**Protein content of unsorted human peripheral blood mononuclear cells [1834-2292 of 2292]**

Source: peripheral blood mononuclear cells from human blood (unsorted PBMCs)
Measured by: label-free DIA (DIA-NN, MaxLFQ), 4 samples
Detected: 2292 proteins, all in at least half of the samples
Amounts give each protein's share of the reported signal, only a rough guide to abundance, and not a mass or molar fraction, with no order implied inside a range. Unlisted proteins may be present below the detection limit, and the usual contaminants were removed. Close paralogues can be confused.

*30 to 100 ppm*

| gene | description |
| --- | --- |
| ACADSB | Short/branched chain specific acyl-CoA dehydrogenase, mitochondrial |
| ATG7 | Ubiquitin-like modifier-activating enzyme ATG7 |
| DYNC1LI2 | Cytoplasmic dynein 1 light intermediate chain 2 |
| EML3 | Echinoderm microtubule-associated protein-like 3 |
| GABPA | GA-binding protein alpha chain |
| HLA-DOB | HLA class II histocompatibility antigen, DO beta chain |
| LYPLAL1 | Lysophospholipase-like protein 1 |
| MYOF | Myoferlin |
| NUP98 | Nuclear pore complex protein Nup98-Nup96 |
| OAS1 | 2'-5'-oligoadenylate synthase 1 |
| PARVB | Beta-parvin |
| PNN | Pinin |
| PPP1CC | Serine/threonine-protein phosphatase PP1-gamma catalytic subunit |
| RDX | Radixin |
| SELL | L-selectin |
| SNRPF | Small nuclear ribonucleoprotein F |
| SNX17 | Sorting nexin-17 |
| SPTLC1 | Serine palmitoyltransferase 1 |
| SRM | Spermidine synthase |
| STAT6 | Signal transducer and activator of transcription 6 |
| TM9SF4 | Transmembrane 9 superfamily member 4 |
| USP47 | Ubiquitin carboxyl-terminal hydrolase 47 |
| ZC3H4 | Zinc finger CCCH domain-containing protein 4 |

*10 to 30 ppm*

| symbol | protein |
| --- | --- |
| ABCB7 | Iron-sulfur clusters transporter ABCB7, mitochondrial |
| ABCF2 | ATP-binding cassette sub-family F member 2 |
| ABLIM1 | Actin-binding LIM protein 1 |
| ACBD3 | Golgi resident protein GCP60 |
| ACO1 | Cytoplasmic aconitate hydratase |
| ACOT7 | Cytosolic acyl coenzyme A thioester hydrolase |
| ACSL1 | Long-chain-fatty-acid--CoA ligase 1 |
| ACSL4 | Long-chain-fatty-acid--CoA ligase 4 |
| AGK | Acylglycerol kinase, mitochondrial |
| AGL | Glycogen debranching enzyme |
| AGO1 | Protein argonaute-1 |
| AK1 | Adenylate kinase isoenzyme 1 |
| ALAD | Delta-aminolevulinic acid dehydratase |
| ALDH3B1 | Aldehyde dehydrogenase family 3 member B1 |
| ALG5 | Dolichyl-phosphate beta-glucosyltransferase |
| ANKRD13A | Ankyrin repeat domain-containing protein 13A |
| AP1G1 | AP-1 complex subunit gamma-1 |
| AP1S2 | AP-1 complex subunit sigma-2 |
| AP3D1 | AP-3 complex subunit delta-1 |
| AP3S1 | AP-3 complex subunit sigma-1 |
| APAF1 | Apoptotic protease-activating factor 1 |
| APOD | Apolipoprotein D |
| APOL2 | Apolipoprotein L2 |
| APOL3 | Apolipoprotein L3 |
| APOOL | MICOS complex subunit MIC27 |
| ARAF | Serine/threonine-protein kinase A-Raf |
| ARFGAP2 | ADP-ribosylation factor GTPase-activating protein 2 |
| ARHGAP27 | Rho GTPase-activating protein 27 |
| ARID1A | AT-rich interactive domain-containing protein 1A |
| ATP6V1D | V-type proton ATPase subunit D |
| ATXN10 | Ataxin-10 |
| BID | BH3-interacting domain death agonist |
| BOD1L1 | Biorientation of chromosomes in cell division protein 1-like 1 |
| BTN3A3/BTN3A2 | Butyrophilin subfamily 3 member A3 |
| C3 | Complement C3 |
| CAMK2G | Calcium/calmodulin-dependent protein kinase type II subunit gamma |
| CASP8 | Caspase-8 |
| CCAR1 | Cell division cycle and apoptosis regulator protein 1 |
| CCDC93 | Coiled-coil domain-containing protein 93 |
| CD2AP | CD2-associated protein |
| CD2BP2 | CD2 antigen cytoplasmic tail-binding protein 2 |
| CD33 | Myeloid cell surface antigen CD33 |
| CD4 | T-cell surface glycoprotein CD4 |
| CDH13 | Cadherin-13 |
| CDK11B/CDK11A | Cyclin-dependent kinase 11B |
| CERT1 | Ceramide transfer protein |
| CHMP2A | Charged multivesicular body protein 2a |
| CHMP6 | Charged multivesicular body protein 6 |
| CHMP7 | Charged multivesicular body protein 7 |
| CHTOP | Chromatin target of PRMT1 protein |
| CKAP5 | Cytoskeleton-associated protein 5 |
| CLIC3 | Chloride intracellular channel protein 3 |
| CLPB | Mitochondrial disaggregase |
| CLTA | Clathrin light chain A |
| CNK3/IPCEF1/IPCEF1 | CNK3/IPCEF1 fusion protein |
| COL11A1 | Collagen alpha-1(XI) chain |
| COL6A3 | Collagen alpha-3(VI) chain |
| COMT | Catechol O-methyltransferase |
| COPE | Coatomer subunit epsilon |
| COPS8 | COP9 signalosome complex subunit 8 |
| COX6C | Cytochrome c oxidase subunit 6C |
| COX7A2 | Cytochrome c oxidase subunit 7A2, mitochondrial |
| CPSF2 | Cleavage and polyadenylation specificity factor subunit 2 |
| CPT2 | Carnitine O-palmitoyltransferase 2, mitochondrial |
| CRYL1 | Lambda-crystallin homolog |
| CTBP2 | C-terminal-binding protein 2 |
| CTBS | Di-N-acetylchitobiase |
| CUL2 | Cullin-2 |
| CWF19L1 | CWF19-like protein 1 |
| CYRIA | CYFIP-related Rac1 interactor A |
| CYTH1 | Cytohesin-1 |
| DBI | Acyl-CoA-binding protein |
| DDX18 | ATP-dependent RNA helicase DDX18 |
| DDX42 | ATP-dependent RNA helicase DDX42 |
| DDX60 | Probable ATP-dependent RNA helicase DDX60 |
| DFFA | DNA fragmentation factor subunit alpha |
| DGLUCY | D-glutamate cyclase, mitochondrial |
| DHRS4 | Dehydrogenase/reductase SDR family member 4 |
| DIS3 | Exosome complex exonuclease RRP44 |
| DNAJA3 | DnaJ homolog subfamily A member 3, mitochondrial |
| DNAJC10 | DnaJ homolog subfamily C member 10 |
| DNAJC13 | DnaJ homolog subfamily C member 13 |
| DNAJC7 | DnaJ homolog subfamily C member 7 |
| DOK3 | Docking protein 3 |
| DPF2 | Zinc finger protein ubi-d4 |
| DPP9 | Dipeptidyl peptidase 9 |
| DVL2 | Segment polarity protein dishevelled homolog DVL-2 |
| DYNLL2 | Dynein light chain 2, cytoplasmic |
| EHD3 | EH domain-containing protein 3 |
| EIF1B/EIF1 | Eukaryotic translation initiation factor 1b |
| ELF1 | ETS-related transcription factor Elf-1 |
| EP300 | Histone acetyltransferase p300 |
| ERGIC1 | Endoplasmic reticulum-Golgi intermediate compartment protein 1 |
| ETFDH | Electron transfer flavoprotein-ubiquinone oxidoreductase, mitochondrial |
| EXOC4 | Exocyst complex component 4 |
| EXOSC9 | Exosome complex component RRP45 |
| FAF1 | FAS-associated factor 1 |
| FAM169A | Soluble lamin-associated protein of 75 kDa |
| FAU | Ubiquitin-like FUBI-ribosomal protein eS30 fusion protein |
| FCGR2B | Low affinity immunoglobulin gamma Fc region receptor II-b |
| FCGRT | IgG receptor FcRn large subunit p51 |
| FECH | Ferrochelatase, mitochondrial |
| FES | Tyrosine-protein kinase Fes/Fps |
| FGD2 | FYVE, RhoGEF and PH domain-containing protein 2 |
| FKBP8 | Peptidyl-prolyl cis-trans isomerase FKBP8 |
| FLI1 | Friend leukemia integration 1 transcription factor |
| FLYWCH2 | FLYWCH family member 2 |
| FRG1 | Protein FRG1 |
| FTH1 | Ferritin heavy chain |
| GAK | Cyclin-G-associated kinase |
| GATAD2A | Transcriptional repressor p66-alpha |
| GATAD2B | Transcriptional repressor p66-beta |
| GBP4 | Guanylate-binding protein 4 |
| GFM1 | Elongation factor G, mitochondrial |
| GFPT1 | Glutamine--fructose-6-phosphate aminotransferase [isomerizing] 1 |
| GMDS | GDP-mannose 4,6 dehydratase |
| GNAQ | Guanine nucleotide-binding protein G(q) subunit alpha |
| GP1BB | Platelet glycoprotein Ib beta chain |
| GTPBP1 | GTP-binding protein 1 |
| GYS1 | Glycogen [starch] synthase, muscle |
| HDDC3 | Guanosine-3',5'-bis(diphosphate) 3'-pyrophosphohydrolase MESH1 |
| HEATR5B | HEAT repeat-containing protein 5B |
| HECTD1 | E3 ubiquitin-protein ligase HECTD1 |
| HMOX1 | Heme oxygenase 1 |
| HSPG2 | Basement membrane-specific heparan sulfate proteoglycan core protein |
| HTATSF1 | 17S U2 SnRNP complex component HTATSF1 |
| IDE | Insulin-degrading enzyme |
| IFI35 | Interferon-induced 35 kDa protein |
| IGF2BP2 | Insulin-like growth factor 2 mRNA-binding protein 2 |
| IK | Protein Red |
| IRF5 | Interferon regulatory factor 5 |
| ISG20 | Interferon-stimulated gene 20 kDa protein |
| ISY1 | Pre-mRNA-splicing factor ISY1 homolog |
| ITPR1 | Inositol 1,4,5-trisphosphate-gated calcium channel ITPR1 |
| KDM1A | Lysine-specific histone demethylase 1A |
| KIAA0513 | Uncharacterized protein KIAA0513 |
| KRR1 | KRR1 small subunit processome component homolog |
| LAMP2 | Lysosome-associated membrane glycoprotein 2 |
| LILRB1 | Leukocyte immunoglobulin-like receptor subfamily B member 1 |
| LPP | Lipoma-preferred partner |
| LSM6 | U6 snRNA-associated Sm-like protein LSm6 |
| LSS | Lanosterol synthase |
| LTB4R | Leukotriene B4 receptor 1 |
| MAN2B1 | Lysosomal alpha-mannosidase |
| MAP2K4 | Dual specificity mitogen-activated protein kinase kinase 4 |
| MAPK13 | Mitogen-activated protein kinase 13 |
| MCCC2 | Methylcrotonoyl-CoA carboxylase beta chain, mitochondrial |
| MCEMP1 | Mast cell-expressed membrane protein 1 |
| MCM3 | DNA replication licensing factor MCM3 |
| MCM5 | DNA replication licensing factor MCM5 |
| MCM7 | DNA replication licensing factor MCM7 |
| MCTS1 | Malignant T-cell-amplified sequence 1 |
| MEFV | Pyrin |
| MEMO1 | Protein MEMO1 |
| MFAP1 | Microfibrillar-associated protein 1 |
| MIEN1 | Migration and invasion enhancer 1 |
| MOB3A | MOB kinase activator 3A |
| MPP1 | 55 kDa erythrocyte membrane protein |
| MPST | 3-mercaptopyruvate sulfurtransferase |
| MRE11 | Double-strand break repair protein MRE11 |
| MRPL37 | Large ribosomal subunit protein mL37 |
| MTREX | Exosome RNA helicase MTR4 |
| MYH13 | Myosin-13 |
| MYH7 | Myosin-7 |
| MYO15A | Unconventional myosin-XV |
| MYO5A | Unconventional myosin-Va |
| NADK | NAD kinase |
| NAPG | Gamma-soluble NSF attachment protein |
| NAT10 | RNA cytidine acetyltransferase |
| NCLN | BOS complex subunit NCLN |
| NCSTN | Nicastrin |
| NDRG2 | Protein NDRG2 |
| NDUFB9 | NADH dehydrogenase [ubiquinone] 1 beta subcomplex subunit 9 |
| NDUFS2 | NADH dehydrogenase [ubiquinone] iron-sulfur protein 2, mitochondrial |
| NEU2 | Sialidase-2 |
| NMNAT1 | Nicotinamide/nicotinic acid mononucleotide adenylyltransferase 1 |
| NOMO3/NOMO1/NOMO2 | BOS complex subunit NOMO3 |
| NPLOC4 | Nuclear protein localization protein 4 homolog |
| NQO2 | Ribosyldihydronicotinamide dehydrogenase [quinone] |
| NR2C2 | Nuclear receptor subfamily 2 group C member 2 |
| NRBP1 | Nuclear receptor-binding protein |
| NUP155 | Nuclear pore complex protein Nup155 |
| NUP62 | Nuclear pore glycoprotein p62 |
| OAS3 | 2'-5'-oligoadenylate synthase 3 |
| OLFM4 | Olfactomedin-4 |
| OTUD4 | OTU domain-containing protein 4 |
| OTULIN | Ubiquitin thioesterase otulin |
| PAF1 | RNA polymerase II-associated factor 1 homolog |
| PAPOLA | Poly(A) polymerase alpha |
| PCK2 | Phosphoenolpyruvate carboxykinase [GTP], mitochondrial |
| PCYOX1 | Prenylcysteine oxidase 1 |
| PDP1 | [Pyruvate dehydrogenase [acetyl-transferring]]-phosphatase 1, mitochondrial |
| PEX11B | Peroxisomal membrane protein 11B |
| PFAS | Phosphoribosylformylglycinamidine synthase |
| PFDN2 | Prefoldin subunit 2 |
| PMPCB | Mitochondrial-processing peptidase subunit beta |
| PNKP | Bifunctional polynucleotide phosphatase/kinase |
| POLDIP3 | Polymerase delta-interacting protein 3 |
| POR | NADPH--cytochrome P450 reductase |
| PPBP | Platelet basic protein |
| PPIL1 | Peptidyl-prolyl cis-trans isomerase-like 1 |
| PPIL2 | RING-type E3 ubiquitin-protein ligase PPIL2 |
| PPIL3 | Peptidyl-prolyl cis-trans isomerase-like 3 |
| PPM1B | Protein phosphatase 1B |
| PPP1R7 | Protein phosphatase 1 regulatory subunit 7 |
| PPP2R5A | Serine/threonine-protein phosphatase 2A 56 kDa regulatory subunit alpha isoform |
| PPP2R5D | Serine/threonine-protein phosphatase 2A 56 kDa regulatory subunit delta isoform |
| PPP4C | Serine/threonine-protein phosphatase 4 catalytic subunit |
| PPP4R2 | Serine/threonine-protein phosphatase 4 regulatory subunit 2 |
| PPP6R3 | Serine/threonine-protein phosphatase 6 regulatory subunit 3 |
| PRKAA1 | 5'-AMP-activated protein kinase catalytic subunit alpha-1 |
| PRKACB | cAMP-dependent protein kinase catalytic subunit beta |
| PRKCA | Protein kinase C alpha type |
| PRPSAP1 | Phosphoribosyl pyrophosphate synthase-associated protein 1 |
| PRRC2C | Protein PRRC2C |
| PSME3 | Proteasome activator complex subunit 3 |
| PTPN11 | Tyrosine-protein phosphatase non-receptor type 11 |
| PTPRCAP | Protein tyrosine phosphatase receptor type C-associated protein |
| PUS1 | Pseudouridylate synthase 1 homolog |
| RAB29 | Ras-related protein Rab-7L1 |
| RAB31 | Ras-related protein Rab-31 |
| RAB3GAP2 | Rab3 GTPase-activating protein non-catalytic subunit |
| RAB44 | Ras-related protein Rab-44 |
| RAP1GAP2 | Rap1 GTPase-activating protein 2 |
| RBM15 | RNA-binding protein 15 |
| RDH11 | Retinol dehydrogenase 11 |
| RETREG3 | Reticulophagy regulator 3 |
| RGS3 | Regulator of G-protein signaling 3 |
| RIN3 | Ras and Rab interactor 3 |
| ROCK1 | Rho-associated protein kinase 1 |
| RPL9 | Large ribosomal subunit protein uL6 |
| RPS24 | Small ribosomal subunit protein eS24 |
| RPS6KA1 | Ribosomal protein S6 kinase alpha-1 |
| RRAS | Ras-related protein R-Ras |
| RTN1 | Reticulon-1 |
| RTRAF | RNA transcription, translation and transport factor protein |
| RUNX3 | Runt-related transcription factor 3 |
| S100A16 | Protein S100-A16 |
| S100P | Protein S100-P |
| SAMD9 | Sterile alpha motif domain-containing protein 9 |
| SAMM50 | Sorting and assembly machinery component 50 homolog |
| SARS2 | Serine--tRNA ligase, mitochondrial |
| SART1 | U4/U6.U5 tri-snRNP-associated protein 1 |
| SCRN2 | Secernin-2 |
| SCYL1 | N-terminal kinase-like protein |
| SEC13 | Protein SEC13 homolog |
| SEC16A | Protein transport protein Sec16A |
| SEC23A | Protein transport protein Sec23A |
| SELENBP1 | Methanethiol oxidase |
| SELENOH | Selenoprotein H |
| SERPINB7 | Serpin B7 |
| SF3A2 | Splicing factor 3A subunit 2 |
| SF3B6 | Splicing factor 3B subunit 6 |
| SIRPA | Tyrosine-protein phosphatase non-receptor type substrate 1 |
| SLC27A3 | Long-chain fatty acid transport protein 3 |
| SLC3A2 | Amino acid transporter heavy chain SLC3A2 |
| SNRPB2 | U2 small nuclear ribonucleoprotein B'' |
| SNRPD1 | Small nuclear ribonucleoprotein Sm D1 |
| SNX1 | Sorting nexin-1 |
| SNX3 | Sorting nexin-3 |
| SNX9 | Sorting nexin-9 |
| SON | Protein SON |
| SORL1 | Sortilin-related receptor |
| SRP54 | Signal recognition particle subunit SRP54 |
| STAG2 | Cohesin subunit SA-2 |
| STAT2 | Signal transducer and activator of transcription 2 |
| STX11 | Syntaxin-11 |
| STX12 | Syntaxin-12 |
| STX4 | Syntaxin-4 |
| SULT1B1 | Sulfotransferase 1B1 |
| SUMF2 | Inactive C-alpha-formylglycine-generating enzyme 2 |
| SYMPK | Symplekin |
| SYNE3 | Nesprin-3 |
| SYNGR1 | Synaptogyrin-1 |
| TAOK3 | Serine/threonine-protein kinase TAO3 |
| TBC1D15 | TBC1 domain family member 15 |
| TBC1D5 | TBC1 domain family member 5 |
| TBCA | Tubulin-specific chaperone A |
| TCIRG1 | V-type proton ATPase 116 kDa subunit a 3 |
| TCL1A | T-cell leukemia/lymphoma protein 1A |
| TERF2 | Telomeric repeat-binding factor 2 |
| THOC1 | THO complex subunit 1 |
| THOC6 | THO complex subunit 6 |
| TLR2 | Toll-like receptor 2 |
| TMEM30A | Cell cycle control protein 50A |
| TMEM33 | Transmembrane protein 33 |
| TNFAIP2 | Tumor necrosis factor alpha-induced protein 2 |
| TNXB | Tenascin-X |
| TOLLIP | Toll-interacting protein |
| TOM1 | Target of Myb1 membrane trafficking protein |
| TRAFD1 | TRAF-type zinc finger domain-containing protein 1 |
| TRIM29 | Tripartite motif-containing protein 29 |
| TRIP12 | E3 ubiquitin-protein ligase TRIP12 |
| TRNT1 | CCA tRNA nucleotidyltransferase 1, mitochondrial |
| TSC22D4 | TSC22 domain family protein 4 |
| TST | Thiosulfate sulfurtransferase |
| UBR4 | E3 ubiquitin-protein ligase UBR4 |
| UFC1 | Ubiquitin-fold modifier-conjugating enzyme 1 |
| UNC45A | Protein unc-45 homolog A |
| UQCRB | Cytochrome b-c1 complex subunit 7 |
| USP10 | Ubiquitin carboxyl-terminal hydrolase 10 |
| USP15 | Ubiquitin carboxyl-terminal hydrolase 15 |
| USP24 | Ubiquitin carboxyl-terminal hydrolase 24 |
| USP39 | Ubiquitin carboxyl-terminal hydrolase 39 |
| VCPIP1 | Deubiquitinating protein VCPIP1 |
| VPS26B | Vacuolar protein sorting-associated protein 26B |
| VPS39 | Vam6/Vps39-like protein |
| VSIR | V-type immunoglobulin domain-containing suppressor of T-cell activation |
| WASHC2A/WASHC2C | WASH complex subunit 2A |
| WDR18 | WD repeat-containing protein 18 |
| WDR91 | WD repeat-containing protein 91 |
| XAB2 | Pre-mRNA-splicing factor SYF1 |
| XPOT | Exportin-T |
| YBX3 | Y-box-binding protein 3 |
| YKT6 | Synaptobrevin homolog YKT6 |
| YTHDF3 | YTH domain-containing family protein 3 |
| ZC3H11A | Zinc finger CCCH domain-containing protein 11A |
| ZC3H14 | Zinc finger CCCH domain-containing protein 14 |
| ZCCHC8 | Zinc finger CCHC domain-containing protein 8 |
| ZFP91 | E3 ubiquitin-protein ligase ZFP91 |
| ZFR | Zinc finger RNA-binding protein |
| ZMPSTE24 | CAAX prenyl protease 1 homolog |
| ZNF185 | Zinc finger protein 185 |

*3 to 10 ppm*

| gene name | protein |
| --- | --- |
| ABCD1 | ATP-binding cassette sub-family D member 1 |
| ABR | Active breakpoint cluster region-related protein |
| ADGRE5 | Adhesion G protein-coupled receptor E5 |
| ARHGAP15 | Rho GTPase-activating protein 15 |
| ARPC5L | Actin-related protein 2/3 complex subunit 5-like protein |
| ARSA | Arylsulfatase A |
| ASAP1 | Arf-GAP with SH3 domain, ANK repeat and PH domain-containing protein 1 |
| ATP6V0A1 | V-type proton ATPase 116 kDa subunit a 1 |
| BANF1 | Barrier-to-autointegration factor |
| CCT6B | T-complex protein 1 subunit zeta-2 |
| CD300A | CMRF35-like molecule 8 |
| CDH11 | Cadherin-11 |
| CHI3L1 | Chitinase-3-like protein 1 |
| CHIT1 | Chitotriosidase-1 |
| CHLSN | Protein cholesin |
| CPNE2 | Copine-2 |
| CTSV | Cathepsin L2 |
| DBN1 | Drebrin |
| DENND10P1/DENND10 | Putative DENN domain-containing protein 10 B |
| DNM1L | Dynamin-1-like protein |
| EHBP1L1 | EH domain-binding protein 1-like protein 1 |
| ELAC2 | Zinc phosphodiesterase ELAC protein 2 |
| EMC2 | ER membrane protein complex subunit 2 |
| EPB41L3 | Band 4.1-like protein 3 |
| EXOSC5 | Exosome complex component RRP46 |
| FAHD1 | Oxaloacetate tautomerase FAHD1, mitochondrial |
| FGL2 | Fibroleukin |
| FIP1L1 | Pre-mRNA 3'-end-processing factor FIP1 |
| GALNT7 | N-acetylgalactosaminyltransferase 7 |
| GALT | Galactose-1-phosphate uridylyltransferase |
| GAR1 | H/ACA ribonucleoprotein complex subunit 1 |
| GCDH | Glutaryl-CoA dehydrogenase, mitochondrial |
| GLRX | Glutaredoxin-1 |
| GP1BA | Platelet glycoprotein Ib alpha chain |
| H6PD | GDH/6PGL endoplasmic bifunctional protein |
| HIKESHI | Protein Hikeshi |
| HIP1R | Huntingtin-interacting protein 1-related protein |
| HS1BP3 | HCLS1-binding protein 3 |
| HSD17B8 | (3R)-3-hydroxyacyl-CoA dehydrogenase |
| IKZF3 | Zinc finger protein Aiolos |
| IL36G | Interleukin-36 gamma |
| IL37 | Interleukin-37 |
| ITGA5 | Integrin alpha-5 |
| ITSN2 | Intersectin-2 |
| KBTBD11 | Kelch repeat and BTB domain-containing protein 11 |
| LNPK | Endoplasmic reticulum junction formation protein lunapark |
| LPCAT2 | Lysophosphatidylcholine acyltransferase 2 |
| ME1 | NADP-dependent malic enzyme |
| METAP1 | Methionine aminopeptidase 1 |
| MMRN1 | Multimerin-1 |
| MS4A1 | B-lymphocyte antigen CD20 |
| MYH11 | Myosin-11 |
| MYH6 | Myosin-6 |
| NADSYN1 | Glutamine-dependent NAD(+) synthetase |
| NDUFA13 | NADH dehydrogenase [ubiquinone] 1 alpha subcomplex subunit 13 |
| NDUFB10 | NADH dehydrogenase [ubiquinone] 1 beta subcomplex subunit 10 |
| NELFA | Negative elongation factor A |
| NLN | Neurolysin, mitochondrial |
| NOP2 | 28S rRNA (cytosine(4447)-C(5))-methyltransferase |
| NR3C1 | Glucocorticoid receptor |
| OAT | Ornithine aminotransferase, mitochondrial |
| OSBPL11 | Oxysterol-binding protein-related protein 11 |
| PIK3R4 | Phosphoinositide 3-kinase regulatory subunit 4 |
| PLEKHA2 | Pleckstrin homology domain-containing family A member 2 |
| PMPCA | Mitochondrial-processing peptidase subunit alpha |
| PNPLA6 | Patatin-like phospholipase domain-containing protein 6 |
| PTDSS1 | Phosphatidylserine synthase 1 |
| PTGES2 | Prostaglandin E synthase 2 |
| REL | Proto-oncogene c-Rel |
| RFC3 | Replication factor C subunit 3 |
| RFX5 | DNA-binding protein RFX5 |
| RGS10 | Regulator of G-protein signaling 10 |
| RHEB | GTP-binding protein Rheb |
| RNASE7 | Ribonuclease 7 |
| ROCK2 | Rho-associated protein kinase 2 |
| RP2 | Protein XRP2 |
| SAMSN1 | SAM domain-containing protein SAMSN-1 |
| SNAP29 | Synaptosomal-associated protein 29 |
| SNRPE | Small nuclear ribonucleoprotein E |
| SPAG9 | C-Jun-amino-terminal kinase-interacting protein 4 |
| SPECC1 | Cytospin-B |
| SRSF4 | Serine/arginine-rich splicing factor 4 |
| STAM2 | Signal transducing adapter molecule 2 |
| SULT1A3/SULT1A4 | Sulfotransferase 1A3 |
| SYNE2 | Nesprin-2 |
| TACC3 | Transforming acidic coiled-coil-containing protein 3 |
| THEMIS | Protein THEMIS |
| TLE3 | Transducin-like enhancer protein 3 |
| TMSB4X | Thymosin beta-4 |
| TUBB6 | Tubulin beta-6 chain |
| TXNRD2 | Thioredoxin reductase 2, mitochondrial |
| VPS36 | Vacuolar protein-sorting-associated protein 36 |
| WASH6P | WAS protein family homolog 6 |
| ZC3H15 | Zinc finger CCCH domain-containing protein 15 |

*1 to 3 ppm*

| gene name | protein |
| --- | --- |
| ACOX1 | Peroxisomal acyl-coenzyme A oxidase 1 |
| ACP3 | Prostatic acid phosphatase |
| APOBEC3G | DNA dC->dU-editing enzyme APOBEC-3G |
| ARHGEF7 | Rho guanine nucleotide exchange factor 7 |
| CARMIL2 | Capping protein, Arp2/3 and myosin-I linker protein 2 |
| CCDC88B | Coiled-coil domain-containing protein 88B |
| CD37 | Leukocyte antigen CD37 |
| COPS5 | COP9 signalosome complex subunit 5 |
| CPOX | Oxygen-dependent coproporphyrinogen-III oxidase, mitochondrial |
| RPS4Y1 | Small ribosomal subunit protein eS4, Y isoform 1 |
| SDR39U1 | Epimerase family protein SDR39U1 |
| WDR43 | WD repeat-containing protein 43 |

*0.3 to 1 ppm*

| gene name | description |
| --- | --- |
| CR1 | Complement receptor type 1 |
| LPCAT3 | Lysophospholipid acyltransferase 5 |
| MARCKSL1 | MARCKS-related protein |
| PAFAH1B2 | Platelet-activating factor acetylhydrolase IB subunit alpha2 |
| PLS3 | Plastin-3 |
| SEC11A | Signal peptidase complex catalytic subunit SEC11A |
| TIMM44 | Mitochondrial import inner membrane translocase subunit TIM44 |